== Rpf1 (Ribosome production factor 1), Mus musculus ==

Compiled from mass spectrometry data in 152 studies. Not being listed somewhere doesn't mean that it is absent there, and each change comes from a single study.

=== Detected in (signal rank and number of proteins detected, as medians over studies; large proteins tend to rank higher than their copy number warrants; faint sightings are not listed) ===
J774A.1 cells [rank 1300 of 5900 (1 study)]
IMG microglial cells [rank 1500 of 7700 (2 studies, 840 to 2200)]
immortalized bone marrow-derived macrophages [rank 1700 of 5700 (2 studies, 1200 to 2200)]
retinal progenitor cells [rank 1600 of 4700 (1 study)]
Th17 cells [rank 1900 of 6000 (1 study)]
lung adenocarcinoma cells [rank 1900 of 5500 (1 study)]
pluripotent stem cells [rank 2200 of 7000 (1 study)]
colon (Mus musculus with Citrobacter rodentium) [rank 1900 of 4700 (1 study)]
BMA3.1A7 cells [rank 2100 of 5500 (1 study)]
small cell lung cancer cells [rank 2200 of 5700 (1 study)]
blood progenitor cells [rank 2600 of 8300 (1 study)]
activated CD4+ T cells [rank 2000 of 4600 (2 studies, 1600 to 2500)]
LM3 cells [rank 2400 of 5800 (1 study)]
gastruloids [rank 2200 of 5000 (1 study)]
MIN6 cells [rank 2900 of 8300 (1 study)]
CD8+ T cells [rank 2700 of 6700 (12 studies, middle half 2200 to 3200)]
immortalized macrophages [rank 2400 of 4900 (1 study)]
embryonic stem cells [rank 2400 of 5000 (21 studies, middle half 2100 to 2600)]
liver-recruited macrophages [rank 2400 of 4600 (1 study)]
activated B cells [rank 3100 of 7800 (2 studies, 2700 to 3500)]
T cells [rank 2900 of 6800 (2 studies, 2400 to 3400)]
BV-2 cells [rank 2800 of 6200 (3 studies, 1600 to 3200)]
primary myoblasts [rank 2300 of 4100 (1 study)]
embryo [rank 2700 of 5700 (1 study)]
hepatoma cells [rank 3400 of 8600 (1 study)]
hematopoietic progenitor cells [rank 3000 of 6600 (1 study)]
kidney medullary cells [rank 2400 of 4200 (1 study)]
cytotoxic T cells [rank 3000 of 6600 (5 studies, 2500 to 4100)]
anterior presomitic mesoderm [rank 3200 of 7500 (1 study)]
B16-F10 cells [rank 3200 of 7400 (1 study)]
Ba/F3 cells [rank 2700 of 5300 (2 studies, 2600 to 2800)]
ML-1 cells [rank 3200 of 7000 (1 study)]
posterior presomitic mesoderm [rank 3300 of 7400 (1 study)]
naive CD8+ T cells [rank 2600 of 4700 (2 studies, 1800 to 3400)]
MEF cells [rank 2800 of 5100 (1 study)]
MutuDC cells [rank 3100 of 6400 (1 study)]
preCFU-E bone marrow progenitors [rank 2600 of 4400 (1 study)]
CGR8 cells [rank 3100 of 6000 (1 study)]
E0771 cells [rank 3100 of 6000 (1 study)]
embryonic fibroblasts [rank 3200 of 6400 (11 studies, middle half 2100 to 4100)]
somites [rank 3500 of 7500 (1 study)]
microglia [rank 3400 of 7000 (3 studies, 1200 to 4100)]
head [rank 3100 of 5800 (1 study)]
CD4+ T cells [rank 3500 of 7100 (5 studies, 1800 to 3700)]
mIMCD-3 cells [rank 3000 of 5100 (2 studies, 2900 to 3100)]
naive CD4+ T cells [rank 2800 of 4500 (1 study)]
pancreatic cancer cells [rank 3500 of 7100 (1 study)]
marginal zone B cells [rank 3100 of 4900 (1 study)]
splenic marginal zone B cells [rank 3100 of 4900 (1 study)]
spleen B cells [rank 3400 of 5900 (2 studies, 3300 to 3400)]
RAW264.7 cells [rank 3200 of 5300 (3 studies, 2300 to 3300)]
T-cell blasts [rank 2900 of 4100 (1 study)]
NIH-3T3 cells [rank 3700 of 6800 (3 studies, 3100 to 4200)]
cancer-associated fibroblasts [rank 3300 of 5500 (1 study)]
thymus [rank 4000 of 7900 (2 studies, 3800 to 4300)]
large intestine [rank 3900 of 7300 (1 study)]
MH22a cells [rank 3700 of 6300 (1 study)]
kidney glomerulus [rank 4300 of 8800 (1 study)]
kidney [rank 3800 of 6800 (1 study)]
liver [rank 3800 of 6500 (3 studies, 3700 to 4700)]
spermatogonia [rank 3600 of 5900 (2 studies, 2900 to 4300)]
N9 microglia [rank 3700 of 6300 (1 study)]
spleen [rank 4200 of 8100 (7 studies, 2600 to 6000)]
muscle stem cells [rank 4000 of 6900 (1 study)]
B cells [rank 4000 of 6800 (2 studies, 3000 to 5000)]
LLC cells [rank 3600 of 5500 (1 study)]
NSC-34 cells [rank 3900 of 6300 (1 study)]
peritoneal macrophages [rank 4100 of 6800 (1 study)]
Th2 cells [rank 4200 of 7200 (2 studies, 3500 to 5000)]
lymph node T cells [rank 4200 of 7000 (1 study)]
spinal cord macrophages [rank 4600 of 8400 (1 study)]
glomerulus [rank 4400 of 7400 (2 studies, 3800 to 5000)]
splenic red pulp macrophages [rank 4300 of 6400 (1 study)]
tenocytes [rank 4300 of 6200 (1 study)]
stomach [rank 4700 of 7100 (1 study)]
Hepa 1-6 cells [rank 4900 of 7800 (1 study)]
intestinal epithelial cells [rank 4800 of 7300 (1 study)]
spermatocytes [rank 4800 of 7000 (1 study)]
fibroblasts [rank 5500 of 7900 (1 study)]
colon [rank 5800 of 8800 (1 study)]
testis [rank 5800 of 8600 (1 study)]

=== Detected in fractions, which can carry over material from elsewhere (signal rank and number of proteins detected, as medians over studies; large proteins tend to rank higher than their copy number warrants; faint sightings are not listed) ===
pluripotent stem cells, chromatin [rank 360 of 5600 (1 study)]
embryonic stem cells, nucleus [rank 580 of 4900 (2 studies, 410 to 740)]
embryonic stem cells, mitotic chromosomes [rank 540 of 3100 (1 study)]
embryonic stem cells, chromatin [rank 830 of 3500 (5 studies, 68 to 1300)]

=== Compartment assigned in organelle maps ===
nucleus [liver, RAW264.7 cells]

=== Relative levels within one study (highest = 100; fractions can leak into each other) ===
blastocyst 100, morula 67, 8-cell embryo 51, 4-cell embryo 28, down to MII oocytes 8
BV-2 cells 100, microglia 70, cultured microglia 11

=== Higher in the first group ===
8-cell embryo vs 4-cell embryo, in mouse oocytes and preimplantation embryos: 1.8-fold (n=3)
LPS + IL-4 stimulation vs naive, in primary B cells from mouse lymph nodes, activated in culture: 2-fold (n=3)
activated vs naive, in primary B cells from mouse lymph nodes: 1.9-fold (n=3)
LPS and IL-4 (24 h) vs naive, in CD19+ B cells sorted from lymph nodes of adult C57BL/6 mice: 1.7-fold (n=3)
TLR9 ligand added vs none, in wild-type B cells stimulated with anti-IgM and anti-CD40, in splenic CD23+ B cells from mice, purified and stimulated in vitro: 1.5-fold (n=4)
TLR9 ligand added vs none, in Rock1 knockout B cells stimulated with anti-IgM and anti-CD40, in splenic CD23+ B cells from mice, purified and stimulated in vitro: 1.4-fold (n=4)
LPS plus dexamethasone vs LPS alone (24 h), in bone marrow-derived macrophages differentiated in vitro with M-CSF from C57BL/6J mice: 1.5-fold (n=4)
CD3/CD28 activation for 24 h vs non-stimulated, empty vector, in primary CD4+ T cells from mice transduced with an empty vector: 1.8-fold (n=4)
CD3/CD28 activation for 48 h vs non-stimulated, empty vector, in primary CD4+ T cells from mice transduced with an empty vector: 1.9-fold (n=4)
CD3/CD28 stimulation for 48 h vs not stimulated, Foxk1 knockout, in CD8+ T cells from wild-type mice: 2-fold (n=4)
wild-type C. rodentium-attached cells (6 dpi) vs uninfected, in EpCAM+ colonic epithelial cells sorted from distal colon of C57BL/6 mice: 1.5-fold (n=3)
CRM12 C. rodentium-attached cells (6 dpi) vs uninfected, in EpCAM+ colonic epithelial cells sorted from distal colon of C57BL/6 mice: 1.6-fold (n=3)
CYLD-deficient vs wild-type, day 4 of reprogramming, in mouse embryonic fibroblasts and early iPSC colonies during reprogramming with Yamanaka factors: 1.9-fold (n=3)
day 3 vs day 0 of reprogramming, CYLD-deficient, in mouse embryonic fibroblasts and early iPSC colonies during reprogramming with Yamanaka factors: 1.6-fold (n=3)
Lrrc58 siRNA B vs scramble siRNA, in primary hepatocytes isolated from mouse liver, cultured: 1.4-fold (n=5)
Kras G12D induction (doxycycline 24 h) vs uninduced, in RNA-crosslinked protein interface fraction (OOPS) of mouse iKras pancreatic ductal adenocarcinoma cells: 2-fold (n=6)
wild-type Citrobacter rodentium infection vs uninfected, in intestinal epithelial cells isolated from the colon of mice: 1.9-fold (n=2)
osmotic stress (sucrose 450 mosm/L, 24 h) vs control medium, both mock transfected, in mouse embryonic fibroblast (MEF) cells: 1.8-fold (n=5)
osmotic stress (sucrose 450 mosm/L, 24 h) vs control medium, both Bpgm knockdown, in mouse embryonic fibroblast (MEF) cells: 2-fold (n=5)
24 h activation with anti-CD3/CD28 vs resting, young mice, in naive CD4+ T cells purified from spleens of mice: 2.1-fold (n=3)
siRNA knockdown vs negative control siRNA, in cultured NG2-positive pericytes from mouse skin: 1.7-fold (n=3)

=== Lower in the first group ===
C. rodentium-attached vs non-attached cells, wild-type infection at 6 dpi, in EpCAM+ colonic epithelial cells sorted from distal colon of C57BL/6 mice: 2-fold (n=3)
C. rodentium-attached vs non-attached cells, CRM12 infection at 6 dpi, in EpCAM+ colonic epithelial cells sorted from distal colon of C57BL/6 mice: 1.6-fold (n=3)
2i + LIF medium vs serum + LIF medium, in chromatin purified by SPACE from 46C mouse embryonic stem cells: 1.7-fold (n=2)
Ctu1 knockout vs control, both with 50 nM rapamycin, in mouse EPP2 pancreatic cancer cells with doxycycline-induced Cas9: 1.8-fold (n=5)
Elp3 knockout vs control, both with 50 nM rapamycin, in mouse EPP2 pancreatic cancer cells with doxycycline-induced Cas9: 1.7-fold (n=5)
50 nM rapamycin (40 h) vs DMSO in Ctu1 knockout cells, in mouse EPP2 pancreatic cancer cells with doxycycline-induced Cas9: 1.5-fold (n=5)
50 nM rapamycin (40 h) vs DMSO in Elp3 knockout cells, in mouse EPP2 pancreatic cancer cells with doxycycline-induced Cas9: 1.6-fold (n=5)
differentiated enterocyte-like state (Wnt inhibition with IWP-2) vs crypt-like state (Wnt stimulation with CHIR99021), in mini-gut organoids grown from mouse Lgr5+ intestinal stem cells in Matrigel: 3-fold (n=3)
differentiated (Wnt inhibition, IWP-2) vs crypt-like (Wnt stimulation, CHIR99021), in mini-gut organoids grown in Matrigel from mouse Lgr5+ intestinal stem cells: 2.9-fold (n=3)
ethanol vs untreated, in Bbs4 knockout cells, in mouse kidney medullary (KM) cells: quantified only in Bbs4 KO untreated (n=3)
450 mOsm/l medium vs 350 mOsm/l control, both at 37 °C, in quiescent primary lung fibroblasts from mice, grown to confluence in culture: 1.9-fold (n=2)
LPS (100 ng/ml, 24 h) vs untrained, in macrophages differentiated in culture from mouse Hoxb8 progenitors with M-CSF: 2.7-fold (n=4)
poly(I:C) (10 µg/ml, 24 h) vs untrained, in macrophages differentiated in culture from mouse Hoxb8 progenitors with M-CSF: 2.7-fold (n=4)
zygotene vs leptotene spermatocytes, in sorted male germ cells from mouse testis: 1.7-fold (n=3)
early pachytene vs zygotene spermatocytes, in sorted male germ cells from mouse testis: 1.7-fold (n=3)

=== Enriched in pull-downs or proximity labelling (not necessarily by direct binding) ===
flow-sorted mitotic chromosomes vs mitotic lysate pellet, in mitotic lysate pellet of metaphase-arrested mouse E14Tg2a embryonic stem cells: 4.8-fold (n=3)
EU-labelled vs no-EU control, 0 h of NANOG degradation, in EU-RNA click-chemistry pull-downs from mouse embryonic stem cells: quantified only in EU 0 h (n=3)
EU-labelled vs no-EU control, 2 h of NANOG degradation, in EU-RNA click-chemistry pull-downs from mouse embryonic stem cells: quantified only in EU 2 h (n=3)
EU-labelled vs no-EU control, 6 h of NANOG degradation, in EU-RNA click-chemistry pull-downs from mouse embryonic stem cells: quantified only in EU 6 h (n=3)

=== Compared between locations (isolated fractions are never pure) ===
pDC vs cDC2, in Mus musculus: 2.1-fold lower (n=4)
preCFU-E vs preMegE, both wild type, in Mus musculus: 1.7-fold higher (n=3)

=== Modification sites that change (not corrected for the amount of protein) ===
S32 phosphorylation (Q7TND5): EPO vs untreated, wild-type JAK2, in mouse Ba/F3 pro-B cells expressing JAK2: 1.7-fold higher (n=4)
S32 phosphorylation (Q7TND5): ruxolitinib and EPO vs EPO alone, wild-type JAK2, in mouse Ba/F3 pro-B cells expressing JAK2: 1.9-fold lower (n=4)
S32 phosphorylation (Q7TND5): Ybx1 shRNA knockdown vs non-targeting shRNA, in mouse Ba/F3 pro-B cells expressing JAK2 V617F: 1.5-fold lower (n=4)